Felis catus HCLS1, SH3 domain-containing protein [A0ABI7YSE6]

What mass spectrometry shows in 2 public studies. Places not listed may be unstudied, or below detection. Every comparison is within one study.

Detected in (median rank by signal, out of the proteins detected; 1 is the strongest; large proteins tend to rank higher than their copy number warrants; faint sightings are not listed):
- connective tissue: no. 550 of 1800 (1 study)
- renal medulla: no. 1300 of 2400 (1 study)
- renal cortex: no. 1700 of 2600 (1 study)